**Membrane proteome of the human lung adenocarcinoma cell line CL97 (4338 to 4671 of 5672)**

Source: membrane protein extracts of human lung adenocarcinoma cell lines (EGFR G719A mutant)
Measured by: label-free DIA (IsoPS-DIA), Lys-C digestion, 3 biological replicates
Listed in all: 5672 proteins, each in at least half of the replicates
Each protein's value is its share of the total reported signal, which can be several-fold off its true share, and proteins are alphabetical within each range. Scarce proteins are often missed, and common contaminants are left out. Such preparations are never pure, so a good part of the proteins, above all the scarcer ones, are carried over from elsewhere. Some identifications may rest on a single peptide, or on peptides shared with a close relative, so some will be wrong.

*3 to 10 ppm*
Gene name	Accession	Name	Usual location
AATF	Q9NY61	Protein AATF	nucleus and nucleolus
ABCA5	Q8WWZ7	Cholesterol transporter ABCA5	Golgi and lysosome
ABCA8	O94911	ABC-type organic anion transporter ABCA8	cell membrane and basolateral cell membrane
ABCC10	Q5T3U5	ATP-binding cassette sub-family C member 10	cell membrane and basolateral cell membrane
ABHD13	Q7L211	Protein ABHD13	membrane
ABT1	Q9ULW3	Activator of basal transcription 1	nucleus and nucleolus
ABTB3	A6QL63	Ankyrin repeat- and BTB/POZ domain-containing protein 3	membrane
ACAP2	Q15057	Arf-GAP with coiled-coil, ANK repeat and PH domain-containing protein 2	cell membrane and endosome membrane
ACAT2	Q9BWD1	Acetyl-CoA acetyltransferase, cytosolic	cytoplasm and cytosol
ADCK1	Q86TW2	AarF domain-containing protein kinase 1	mitochondrion
AFG2B	Q9BVQ7	ATPase family gene 2 protein homolog B	cytoplasm and cytoskeleton
AKT1	P31749	RAC-alpha serine/threonine-protein kinase	cytoplasm and nucleus
ALDH4A1	P30038	Delta-1-pyrroline-5-carboxylate dehydrogenase, mitochondrial	mitochondrion
ALPL	P05186	Alkaline phosphatase, tissue-nonspecific isozyme	cell membrane and extracellular vesicle membrane
ANKRD27	Q96NW4	Ankyrin repeat domain-containing protein 27	early endosome and late endosome
ANO1	Q5XXA6	Anoctamin-1	apical cell membrane and presynapse
ANXA8L1	Q5VT79	Annexin A8-like protein 1	
AP1S1	P61966	AP-1 complex subunit sigma-1A	Golgi and cytoplasmic vesicle membrane
AP4M1	O00189	AP-4 complex subunit mu-1	Golgi and early endosome
APBB2	Q92870	Amyloid beta precursor protein binding family B member 2	endoplasmic reticulum and Golgi
ARHGAP18	Q8N392	Rho GTPase-activating protein 18	cytoplasm
ARHGAP23	Q9P227	Rho GTPase-activating protein 23	
ARHGAP26	Q9UNA1	Rho GTPase-activating protein 26	endosome membrane and cytoplasm
ARHGAP5	Q13017	Rho GTPase-activating protein 5	cytoplasm and cell membrane
ARHGDIB	P52566	Rho GDP-dissociation inhibitor 2	cytoplasm and cytosol
ARHGEF12	Q9NZN5	Rho guanine nucleotide exchange factor 12	cytoplasm and membrane
ARSL	P51690	Arylsulfatase L	Golgi
ARVCF	O00192	Splicing regulator ARVCF	cell junction and adherens junction
ATG7	O95352	Ubiquitin-like modifier-activating enzyme ATG7	cytoplasm and preautophagosomal structure
ATP13A2	Q9NQ11	Polyamine-transporting ATPase 13A2	lysosome and late endosome membrane
ATR	Q13535	Serine/threonine-protein kinase ATR	nucleus and chromosome
B3GNT3	Q9Y2A9	N-acetyllactosaminide beta-1,3-N-acetylglucosaminyltransferase 3	Golgi
B4GALNT1	Q00973	Beta-1,4 N-acetylgalactosaminyltransferase 1	Golgi
B4GALT2	O60909	Beta-1,4-galactosyltransferase 2	Golgi
BCAR1	P56945	Breast cancer anti-estrogen resistance protein 1	cell junction and focal adhesion
BLOC1S1	P78537	Biogenesis of lysosome-related organelles complex 1 subunit 1	mitochondrion and cytoplasm
BLVRB	P30043	Flavin reductase (NADPH)	cytoplasm
BRI3BP	Q8WY22	BRI3-binding protein	mitochondrion
BTN3A1	O00481	Butyrophilin subfamily 3 member A1	cell membrane
BUD31	P41223	Protein BUD31 homolog	nucleus
C11orf52	Q96A22	Uncharacterized protein C11orf52	
CACNA2D2	Q9NY47	Voltage-dependent calcium channel subunit alpha-2/delta-2	membrane
CAMK2B/CAMK2G	Q13554	Calcium/calmodulin-dependent protein kinase type II subunit beta	cytoplasm and cytoskeleton
CBX5	P45973	Chromobox protein homolog 5	nucleus and chromosome
CCDC186	Q7Z3E2	Coiled-coil domain-containing protein 186	
CCDC69	A6NI79	Coiled-coil domain-containing protein 69	cytoplasm and cytoskeleton
CCDC88A	Q3V6T2	Girdin	cell membrane and cytoplasm
CCNB1	P14635	G2/mitotic-specific cyclin-B1	cytoplasm and nucleus
CD40	P25942	Tumor necrosis factor receptor superfamily member 5	cell membrane and secreted
CD99	P14209	CD99 antigen	membrane
CDK5RAP3	Q96JB5	CDK5 regulatory subunit-associated protein 3	endoplasmic reticulum and cytoplasm
CELSR1	Q9NYQ6	Cadherin EGF LAG seven-pass G-type receptor 1	cell membrane
CHCHD1	Q96BP2	Small ribosomal subunit protein mS37	mitochondrion and nucleus
CHD2	O14647	Chromodomain-helicase-DNA-binding protein 2	nucleus
CHEK1	O14757	Serine/threonine-protein kinase Chk1	nucleus and chromosome
CKB	P12277	Creatine kinase B-type	cytoplasm and cytosol
COL6A2	P12110	Collagen alpha-2(VI) chain	secreted and extracellular space
COMMD1	Q8N668	COMM domain-containing protein 1	nucleus and cytoplasm
COQ8A	Q8NI60	Atypical kinase COQ8A, mitochondrial	mitochondrion
CPNE1	Q99829	Copine-1	nucleus and cytoplasm
CPSF1	Q10570	Cleavage and polyadenylation specificity factor subunit 1	nucleus and nucleoplasm
CPSF2	Q9P2I0	Cleavage and polyadenylation specificity factor subunit 2	nucleus
CT45A10/CT45A8/CT45A9/…	P0DMU9	Cancer/testis antigen family 45 member A10	nucleus
CUL3	Q13618	Cullin-3	nucleus and Golgi
CYP1A1	P04798	Cytochrome P450 1A1	endoplasmic reticulum and mitochondrion
CYP24A1	Q07973	1,25-dihydroxyvitamin D(3) 24-hydroxylase, mitochondrial	mitochondrion
CYP27A1	Q02318	Sterol 26-hydroxylase, mitochondrial	mitochondrion
CYP7B1	O75881	Cytochrome P450 7B1	endoplasmic reticulum and microsome membrane
DCBLD1	Q8N8Z6	Discoidin, CUB and LCCL domain-containing protein 1	membrane
DHRS13	Q6UX07	Dehydrogenase/reductase SDR family member 13	secreted
DHX37	Q8IY37	Probable ATP-dependent RNA helicase DHX37	nucleus and nucleolus
DLG5	Q8TDM6	Disks large homolog 5	cell junction and cell membrane
DNAAF5	Q86Y56	Dynein axonemal assembly factor 5	cytoplasm and dynein axonemal particle
DNAJC21	Q5F1R6	DnaJ homolog subfamily C member 21	cytoplasm and nucleus
DNAJC7	Q99615	DnaJ homolog subfamily C member 7	cytoplasm and nucleus
DSEL	Q8IZU8	Dermatan-sulfate epimerase-like protein	membrane
DTD1	Q8TEA8	D-aminoacyl-tRNA deacylase 1	nucleus and cytoplasm
DTNB	O60941	Dystrobrevin beta	cytoplasm and postsynaptic density
DTX2	Q86UW9	Probable E3 ubiquitin-protein ligase DTX2	cytoplasm and nucleus
DTX3L	Q8TDB6	E3 ubiquitin-protein ligase DTX3L	cytoplasm and nucleus
EFNA1	P20827	Ephrin-A1	cell membrane and secreted
EHHADH	Q08426	Peroxisomal bifunctional enzyme	peroxisome
EIF2B2	P49770	Translation initiation factor eIF2B subunit beta	cytoplasm and cytosol
EIF2D	P41214	Eukaryotic translation initiation factor 2D	cytoplasm
EIF4G3	O43432	Eukaryotic translation initiation factor 4 gamma 3	
EIF4H	Q15056	Eukaryotic translation initiation factor 4H	cytoplasm and perinuclear region
ELOVL1	Q9BW60	Very long chain fatty acid elongase 1	endoplasmic reticulum
EML1	O00423	Echinoderm microtubule-associated protein-like 1	cytoplasm and perinuclear region
ENOPH1	Q9UHY7	Enolase-phosphatase E1	cytoplasm and nucleus
EPS15	P42566	Epidermal growth factor receptor substrate 15	cytoplasm and cell membrane
ERCC3	P19447	General transcription and DNA repair factor IIH helicase/translocase subunit XPB	nucleus
ESF1	Q9H501	ESF1 homolog	nucleus and nucleolus
EXD2	Q9NVH0	Exonuclease 3'-5' domain-containing protein 2	mitochondrion and nucleus
FAF1	Q9UNN5	FAS-associated factor 1	nucleus
FAM120B	Q96EK7	Constitutive coactivator of peroxisome proliferator-activated receptor gamma	nucleus
FAM171A2	A8MVW0	Protein FAM171A2	membrane
FAM91A1	Q658Y4	Protein FAM91A1	Golgi and cytoplasmic vesicle
FASTKD5	Q7L8L6	FAST kinase domain-containing protein 5, mitochondrial	mitochondrion
FDXR	P22570	NADPH:adrenodoxin oxidoreductase, mitochondrial	mitochondrion
FGD1	P98174	FYVE, RhoGEF and PH domain-containing protein 1	cytoplasm and cell projection
FKBP5	Q13451	Peptidyl-prolyl cis-trans isomerase FKBP5	cytoplasm and nucleus
FMO4	P31512	Dimethylaniline monooxygenase [N-oxide-forming] 4	microsome membrane and endoplasmic reticulum
FRMD6	Q96NE9	FERM domain-containing protein 6	cytoplasm and cell membrane
FUBP3	Q96I24	Far upstream element-binding protein 3	nucleus
G3BP1	Q13283	Ras GTPase-activating protein-binding protein 1	cytoplasm and cytosol
GALNT3	Q14435	Polypeptide N-acetylgalactosaminyltransferase 3	Golgi
GATM	P50440	Glycine amidinotransferase, mitochondrial	mitochondrion and cytoplasm
GBE1	Q04446	1,4-alpha-glucan-branching enzyme	
GCC2	Q8IWJ2	GRIP and coiled-coil domain-containing protein 2	cytoplasm and Golgi
GFRA1	P56159	GDNF family receptor alpha-1	cell membrane and Golgi
GGT7	Q9UJ14	Glutathione hydrolase 7	membrane
GLTP	Q9NZD2	Glycolipid transfer protein	cytoplasm
GMDS	O60547	GDP-mannose 4,6 dehydratase	
GOLGA2	Q08379	Golgin subfamily A member 2	Golgi and endoplasmic reticulum
GOPC	Q9HD26	Golgi-associated PDZ and coiled-coil motif-containing protein	cytoplasm and Golgi
GPC4	O75487	Glypican-4	cell membrane and secreted
GPS2	Q13227	G protein pathway suppressor 2	nucleus and mitochondrion
GPT2	Q8TD30	Alanine aminotransferase 2	
GTF2F2	P13984	General transcription factor IIF subunit 2	nucleus
GTF3C5	Q9Y5Q8	General transcription factor 3C polypeptide 5	nucleus
GUF1	Q8N442	Translation factor GUF1, mitochondrial	mitochondrion
GYG2	O15488	Glycogenin-2	cytoplasm and nucleus
GYS1	P13807	Glycogen [starch] synthase, muscle	
HDAC2	Q92769	Histone deacetylase 2	nucleus and cytoplasm
HEATR5B	Q9P2D3	HEAT repeat-containing protein 5B	cytoplasm and perinuclear region
HERC4	Q5GLZ8	Probable E3 ubiquitin-protein ligase HERC4	cytoplasm and cytosol
HID1	Q8IV36	Protein HID1	cytoplasm and Golgi
HMCES	Q96FZ2	Abasic site processing protein HMCES	chromosome
HPS3	Q969F9	BLOC-2 complex member HPS3	cytoplasm and cytosol
HSPA12A	O43301	Heat shock 70 kDa protein 12A	cytoplasm and nucleus
HTT	P42858	Huntingtin	cytoplasm and nucleus
IDH3G	P51553	Isocitrate dehydrogenase [NAD] subunit gamma, mitochondrial	mitochondrion
IFIT5	Q13325	Interferon-induced protein with tetratricopeptide repeats 5	cell projection and ruffle membrane
IFNAR2	P48551	Interferon alpha/beta receptor 2	cell membrane and secreted
INPP1	P49441	Inositol polyphosphate 1-phosphatase	
INSIG2	Q9Y5U4	Insulin-induced gene 2 protein	endoplasmic reticulum
INTS14	Q96SY0	Integrator complex subunit 14	nucleus
INTS9	Q9NV88	Integrator complex subunit 9	nucleus and cytoplasm
IPO4	Q8TEX9	Importin-4	cytoplasm and nucleus
IRAK1	P51617	Interleukin-1 receptor-associated kinase 1	cytoplasm and nucleus
IREB2	P48200	Iron-responsive element-binding protein 2	cytoplasm
ITGA7	Q13683	Integrin alpha-7	membrane
ITGAX	P20702	Integrin alpha-X	membrane
KGD4	P82909	Alpha-ketoglutarate dehydrogenase component 4	mitochondrion
KIAA1549	Q9HCM3	UPF0606 protein KIAA1549	membrane and cell projection
KIF16B	Q96L93	Kinesin-like protein KIF16B	cytoplasm and cytoskeleton
KIF21A	Q7Z4S6	Kinesin-like protein KIF21A	cytoplasm and cytoskeleton
KIF2C	Q99661	Kinesin-like protein KIF2C	cytoplasm and cytoskeleton
KIFAP3	Q92845	Kinesin-associated protein 3	
LIG3	P49916	DNA ligase 3	mitochondrion and nucleus
LIPH	Q8WWY8	Lipase member H	secreted and cell membrane
LRPAP1	P30533	Alpha-2-macroglobulin receptor-associated protein	rough endoplasmic reticulum lumen and endoplasmic reticulum
LYRM1	O43325	LYR motif-containing protein 1	nucleus
MAD1L1	Q9Y6D9	Mitotic spindle assembly checkpoint protein MAD1	nucleus and chromosome
MAP1S	Q66K74	Microtubule-associated protein 1S	nucleus and cytoplasm
MAP3K20	Q9NYL2	Mitogen-activated protein kinase kinase kinase 20	cytoplasm and nucleus
MAPKAP1	Q9BPZ7	Target of rapamycin complex 2 subunit MAPKAP1	cell membrane and endoplasmic reticulum
MARCKSL1	P49006	MARCKS-related protein	cytoplasm and cytoskeleton
MCTP1	Q6DN14	Multiple C2 and transmembrane domain-containing protein 1	cytoplasmic vesicle and secretory vesicle
MED23	Q9ULK4	Mediator of RNA polymerase II transcription subunit 23	nucleus
MEPCE	Q7L2J0	7SK snRNA methylphosphate capping enzyme	nucleus
METTL2B/METTL2A	Q6P1Q9	tRNA N(3)-cytidine methyltransferase METTL2B	cytoplasm
METTL9	Q9H1A3	Protein-L-histidine N-pros-methyltransferase	endoplasmic reticulum and mitochondrion
MGME1	Q9BQP7	Mitochondrial genome maintenance exonuclease 1	mitochondrion
MLYCD	O95822	Malonyl-CoA decarboxylase, mitochondrial	cytoplasm and mitochondrion
MOSPD3	O75425	Motile sperm domain-containing protein 3	membrane
MOV10	Q9HCE1	Helicase MOV-10	cytoplasm and p-body
MRC2	Q9UBG0	C-type mannose receptor 2	membrane
MRPL40	Q9NQ50	Large ribosomal subunit protein mL40	mitochondrion
MRPS14	O60783	Small ribosomal subunit protein uS14m	mitochondrion
MRPS26	Q9BYN8	Small ribosomal subunit protein mS26	mitochondrion
MTERF3	Q96E29	Transcription termination factor 3, mitochondrial	mitochondrion
MTFR1	Q15390	Mitochondrial fission regulator 1	mitochondrion
MTMR12	Q9C0I1	Myotubularin-related protein 12	cytoplasm and sarcoplasmic reticulum
MTMR7/MTMR6	Q9Y216	Phosphatidylinositol-3-phosphate phosphatase MTMR7	cytoplasm and endomembrane system
MTX3	Q5HYI7	Metaxin-3	mitochondrion
MYO19	Q96H55	Unconventional myosin-XIX	mitochondrion and cytoplasm
MYRF	Q9Y2G1	Myelin regulatory factor	endoplasmic reticulum and nucleus
NAA25	Q14CX7	N-alpha-acetyltransferase 25, NatB auxiliary subunit	cytoplasm
NAA35	Q5VZE5	N-alpha-acetyltransferase 35, NatC auxiliary subunit	cytoplasm
NAAA	Q02083	N-acylethanolamine-hydrolyzing acid amidase	lysosome and membrane
NACA2	Q9H009	Nascent polypeptide-associated complex subunit alpha-2	cytoplasm and nucleus
NAGA	P17050	Alpha-N-acetylgalactosaminidase	lysosome
NASP	P49321	Nuclear autoantigenic sperm protein	cytoplasm and nucleus
NAV1	Q8NEY1	Neuron navigator 1	cytoplasm and cytoskeleton
NBEAL1	Q6ZS30	Neurobeachin-like protein 1	
NDUFAF7	Q7L592	Protein arginine methyltransferase NDUFAF7, mitochondrial	mitochondrion
NDUFS5	O43920	NADH dehydrogenase [ubiquinone] iron-sulfur protein 5	mitochondrion
NDUFV2	P19404	NADH dehydrogenase [ubiquinone] flavoprotein 2, mitochondrial	mitochondrion
NEK7	Q8TDX7	Serine/threonine-protein kinase Nek7	nucleus and cytoplasm
NELFB	Q8WX92	Negative elongation factor B	nucleus
NELFCD	Q8IXH7	Negative elongation factor C/D	nucleus
NEMF	O60524	Ribosome quality control complex subunit NEMF	cytoplasm and cytosol
NEO1	Q92859	Neogenin	cell membrane
NFKB1	P19838	Nuclear factor NF-kappa-B p105 subunit	cytoplasm and nucleus
NMI	Q13287	N-myc-interactor	cytoplasm and nucleus
NT5C2	P49902	Cytosolic purine 5'-nucleotidase	cytoplasm and cytosol
NT5DC3	Q86UY8	5'-nucleotidase domain-containing protein 3	
OAF	Q86UD1	Out at first protein homolog	
OPTN	Q96CV9	Optineurin	cytoplasm and perinuclear region
ORAI2	Q96SN7	Protein orai-2	cell membrane
ORC5	O43913	Origin recognition complex subunit 5	nucleus and chromosome
OSBPL10	Q9BXB5	Oxysterol-binding protein-related protein 10	cytoplasm and cytoskeleton
OSBPL2	Q9H1P3	Oxysterol-binding protein-related protein 2	cytoplasm and cytosol
OSTF1	Q92882	Osteoclast-stimulating factor 1	cytoplasm
PAFAH1B3	Q15102	Platelet-activating factor acetylhydrolase IB subunit alpha1	cytoplasm
PAQR5	Q9NXK6	Membrane progestin receptor gamma	cell membrane
PARP9	Q8IXQ6	Protein mono-ADP-ribosyltransferase PARP9	cytoplasm and cytosol
PBRM1	Q86U86	Protein polybromo-1	nucleus
PCDH1	Q08174	Protocadherin-1	cell junction and cell membrane
PCMT1	P22061	Protein-L-isoaspartate(D-aspartate) O-methyltransferase	cytoplasm and cytosol
PDPR	Q8NCN5	Pyruvate dehydrogenase phosphatase regulatory subunit, mitochondrial	mitochondrion
PEX10	O60683	Peroxisome biogenesis factor 10	peroxisome
PEX5	P50542	Peroxisomal targeting signal 1 receptor	cytoplasm and cytosol
PFDN1	O60925	Prefoldin subunit 1	
PGLS	O95336	6-phosphogluconolactonase	cytoplasm
PHF14	O94880	PHD finger protein 14	nucleus and chromosome
PHIP	Q8WWQ0	PH-interacting protein	nucleus
PHLDA3	Q9Y5J5	Pleckstrin homology-like domain family A member 3	cytoplasm and membrane
PHTF2	Q8N3S3	Protein PHTF2	membrane
PI4KB	Q9UBF8	Phosphatidylinositol 4-kinase beta	endomembrane system and mitochondrion
PIK3R4	Q99570	Phosphoinositide 3-kinase regulatory subunit 4	late endosome and cytoplasmic vesicle
PITPNA	Q00169	Phosphatidylinositol transfer protein alpha isoform	cytoplasm and nucleus
PLEKHO2	Q8TD55	Pleckstrin homology domain-containing family O member 2	
PML	P29590	Protein PML	nucleus and nucleoplasm
PMS2P11	Q13670	Putative postmeiotic segregation increased 2-like protein 11	
PNPLA8	Q9NP80	Calcium-independent phospholipase A2-gamma	endoplasmic reticulum and mitochondrion
POLDIP3	Q9BY77	Polymerase delta-interacting protein 3	nucleus and cytoplasm
POLR3F	Q9H1D9	DNA-directed RNA polymerase III subunit RPC6	nucleus
PPP1R10	Q96QC0	Serine/threonine-protein phosphatase 1 regulatory subunit 10	nucleus and chromosome
PPP1R18	Q6NYC8	Phostensin	cytoplasm and cytoskeleton
PRIM2	P49643	DNA primase large subunit	
PRKCH	P24723	Protein kinase C eta type	cytoplasm
PTBP3	O95758	Polypyrimidine tract-binding protein 3	
PTPN3	P26045	Tyrosine-protein phosphatase non-receptor type 3	cell membrane and cytoplasm
QRSL1	Q9H0R6	Glutamyl-tRNA(Gln) amidotransferase subunit A, mitochondrial	mitochondrion
RAB3A	P20336	Ras-related protein Rab-3A	cytoplasm and cytosol
RABGGTA	Q92696	Geranylgeranyl transferase type-2 subunit alpha	
RAD17	O75943	Cell cycle checkpoint protein RAD17	nucleus and chromosome
RAPGEF6	Q8TEU7	Rap guanine nucleotide exchange factor 6	cytoplasm and cell membrane
RB1CC1	Q8TDY2	RB1-inducible coiled-coil protein 1	nucleus and cytoplasm
RBKS	Q9H477	Ribokinase	cytoplasm and nucleus
RBM26	Q5T8P6	RNA-binding protein 26	
RBM47	A0AV96	RNA-binding protein 47	nucleus and cytoplasm
RCOR1	Q9UKL0	REST corepressor 1	nucleus
RDH13	Q8NBN7	Retinol dehydrogenase 13	mitochondrion
REPS1	Q96D71	RalBP1-associated Eps domain-containing protein 1	membrane and clathrin-coated pit
RFPL4AL1	F8VTS6	Ret finger protein-like 4A-like protein 1	
RFTN1	Q14699	Raftlin	cell membrane and cytoplasm
RHOD	O00212	Rho-related GTP-binding protein RhoD	cell membrane and early endosome
RMDN1	Q96DB5	Regulator of microtubule dynamics protein 1	cytoplasm and cytoskeleton
RNASEH1	O60930	Ribonuclease H1	cytoplasm
RPL36AL	Q969Q0	Ribosomal protein eL42-like	cytoplasm
RRAGD	Q9NQL2	Ras-related GTP-binding protein D	cytoplasm and nucleus
RTF1	Q92541	RNA polymerase-associated protein RTF1 homolog	nucleus and nucleoplasm
RTN4IP1	Q8WWV3	NAD(P)H oxidoreductase RTN4IP1, mitochondrial	mitochondrion
RUFY2	Q8WXA3	RUN and FYVE domain-containing protein 2	nucleus
SDHD	O14521	Succinate dehydrogenase [ubiquinone] cytochrome b small subunit, mitochondrial	mitochondrion
SDK2	Q58EX2	Protein sidekick-2	cell membrane and synapse
SENP3	Q9H4L4	Sentrin-specific protease 3	nucleus and nucleolus
SEPTIN8	Q92599	Septin-8	cytoplasm and cytoskeleton
SF3B5	Q9BWJ5	Splicing factor 3B subunit 5	nucleus
SIL1	Q9H173	Nucleotide exchange factor SIL1	endoplasmic reticulum
SLC16A5	O15375	Monocarboxylate transporter 6	cell membrane
SLC25A43	Q8WUT9	Solute carrier family 25 member 43	mitochondrion
SLC35G2	Q8TBE7	Solute carrier family 35 member G2	cell membrane and cytoplasmic vesicle
SLC39A14	Q15043	Metal cation symporter ZIP14	cell membrane and apical cell membrane
SLC51B	Q86UW2	Organic solute transporter subunit beta	cell membrane
SMARCC1	Q92922	SWI/SNF complex subunit SMARCC1	nucleus and cytoplasm
SMARCE1	Q969G3	SWI/SNF-related matrix-associated actin-dependent regulator of chromatin subfamily E member 1	nucleus
SMIM26	A0A096LP01	Small integral membrane protein 26	mitochondrion
SMPD2	O60906	Sphingomyelin phosphodiesterase 2	cell membrane
SMPDL3A	Q92484	Cyclic GMP-AMP phosphodiesterase SMPDL3A	secreted
SNAP47	Q5SQN1	Synaptosomal-associated protein 47	endomembrane system and cytoplasm
SNRPC	P09234	U1 small nuclear ribonucleoprotein C	nucleus
SNX7	Q9UNH6	Sorting nexin-7	early endosome membrane
SPAG1	Q07617	Sperm-associated antigen 1	cytoplasm and dynein axonemal particle
SPG21	Q9NZD8	Maspardin	cytoplasm and cytosol
SPTB	P11277	Spectrin beta chain, erythrocytic	cytoplasm and cytoskeleton
SRI	P30626	Sorcin	cytoplasm and sarcoplasmic reticulum membrane
SRP19	P09132	Signal recognition particle 19 kDa protein	cytoplasm and nucleus
ST6GALNAC4	Q9H4F1	Alpha-N-acetyl-neuraminyl-2,3-beta-galactosyl-1,3-N-acetyl-galactosaminide alpha-2,6-sialyltransferase	Golgi
STAT5B	P51692	Signal transducer and activator of transcription 5B	cytoplasm and nucleus
STK39	Q9UEW8	STE20/SPS1-related proline-alanine-rich protein kinase	cytoplasm and nucleus
STRBP	Q96SI9	Spermatid perinuclear RNA-binding protein	cytoplasm
STRIP1	Q5VSL9	Striatin-interacting protein 1	cytoplasm
SUPT5H	O00267	Transcription elongation factor SPT5	nucleus
SYNJ2	O15056	Synaptojanin-2	cytoplasm and cell membrane
SYT7	O43581	Synaptotagmin-7	cell membrane and presynaptic cell membrane
SYTL2	Q9HCH5	Synaptotagmin-like protein 2	cytoplasm and cell membrane
TAOK3	Q9H2K8	Serine/threonine-protein kinase TAO3	cytoplasm and cell membrane
TAX1BP3	O14907	Tax1-binding protein 3	cytoplasm and nucleus
TBC1D10B	Q4KMP7	TBC1 domain family member 10B	cytoplasm and cell membrane
TBC1D23	Q9NUY8	TBC1 domain family member 23	Golgi and cytoplasmic vesicle
TBC1D8B	Q0IIM8	TBC1 domain family member 8B	cytoplasm and cytosol
THEM4	Q5T1C6	Acyl-coenzyme A thioesterase THEM4	cell membrane and cell projection
TLR1	Q15399	Toll-like receptor 1	cell membrane and cytoplasmic vesicle
TMED3	Q9Y3Q3	Transmembrane emp24 domain-containing protein 3	endoplasmic reticulum and Golgi
TMEM209	Q96SK2	Transmembrane protein 209	membrane and nucleus
TMEM94	Q12767	Transmembrane protein 94	endoplasmic reticulum
TP53	P04637	Cellular tumor antigen p53	cytoplasm and nucleus
TRAF7	Q6Q0C0	E3 ubiquitin-protein ligase TRAF7	cytoplasmic vesicle and cytoplasm
TRAPPC9	Q96Q05	Trafficking protein particle complex subunit 9	Golgi and endoplasmic reticulum
TRIM33	Q9UPN9	E3 ubiquitin-protein ligase TRIM33	nucleus
TRIM5	Q9C035	Tripartite motif-containing protein 5	cytoplasm and nucleus
TRIM56	Q9BRZ2	E3 ubiquitin-protein ligase TRIM56	cytoplasm
TRIM65	Q6PJ69	E3 ubiquitin-protein ligase TRIM65	cytoplasm
TRMT61A	Q96FX7	tRNA (adenine(58)-N(1))-methyltransferase catalytic subunit TRMT61A	nucleus
TSNAX	Q99598	Translin-associated protein X	cytoplasm and perinuclear region
TTYH3	Q9C0H2	Protein tweety homolog 3	cell membrane
TYMS	P04818	Thymidylate synthase	nucleus and cytoplasm
UBE3B	Q7Z3V4	Ubiquitin-protein ligase E3B	postsynaptic density
URB2	Q14146	Unhealthy ribosome biogenesis protein 2 homolog	nucleus and nucleolus
USP29	Q9HBJ7	Ubiquitin carboxyl-terminal hydrolase 29	cytoplasm and perinuclear region
USP6NL	Q92738	USP6 N-terminal-like protein	Golgi and cytoplasmic vesicle
UTP14A	Q9BVJ6	U3 small nucleolar RNA-associated protein 14 homolog A	nucleus and nucleolus
UTP18	Q9Y5J1	U3 small nucleolar RNA-associated protein 18 homolog	nucleus and nucleolus
UTP25	Q68CQ4	U3 small nucleolar RNA-associated protein 25 homolog	nucleus and nucleolus
VPS33A	Q96AX1	Vacuolar protein sorting-associated protein 33A	cytoplasmic vesicle and late endosome membrane
WARS1	P23381	Tryptophan--tRNA ligase, cytoplasmic	cytoplasm
WASHC2A	Q641Q2	WASH complex subunit 2A	early endosome membrane and cell membrane
WASHC4	Q2M389	WASH complex subunit 4	early endosome
WDR26	Q9H7D7	WD repeat-containing protein 26	cytoplasm and nucleus
WDR33	Q9C0J8	pre-mRNA 3' end processing protein WDR33	nucleus
WDR46	O15213	WD repeat-containing protein 46	nucleus and nucleolus
WDR5	P61964	WD repeat-containing protein 5	nucleus
WDR70	Q9NW82	WD repeat-containing protein 70	
XPNPEP1	Q9NQW7	Xaa-Pro aminopeptidase 1	cytoplasm and cytosol
XPO4	Q9C0E2	Exportin-4	cytoplasm and nucleus
YTHDF1	Q9BYJ9	YTH domain-containing family protein 1	cytoplasm and p-body
ZC3H11A	O75152	Zinc finger CCCH domain-containing protein 11A	nucleus
ZDHHC18	Q9NUE0	Palmitoyltransferase ZDHHC18	Golgi
ZFYVE27	Q5T4F4	Protrudin	recycling endosome membrane and endoplasmic reticulum
ZPR1	O75312	Zinc finger protein ZPR1	nucleus and nucleolus